**Gallus gallus Phosphatidate cytidylyltransferase (CDS2)**

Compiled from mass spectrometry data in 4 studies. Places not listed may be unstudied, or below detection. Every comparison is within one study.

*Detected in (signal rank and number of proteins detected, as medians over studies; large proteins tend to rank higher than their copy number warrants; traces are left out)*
- brain [rank 1900 of 6300 (1 study)]
- chondrogenic micromass culture [rank 2500 of 5900 (1 study)]
- midbrain [rank 3100 of 5800 (1 study)]

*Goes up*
- chondrogenic micromass cultures from chicken embryonic limb bud chondroprogenitor cells; day 15 vs day 1 of chondrogenic culture: 2.3-fold (n=3)
- chondrogenic micromass cultures from chicken embryonic limb bud chondroprogenitor cells; day 6 vs day 1 of chondrogenic culture: 1.7-fold (n=3)

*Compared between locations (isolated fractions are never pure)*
- Gallus gallus embryo cells; migrasomes (collagen) vs cell body: 5.9-fold higher (n=3)
- Gallus gallus embryo cells; migrasomes (trypsin) vs cell body: 4.8-fold higher (n=2)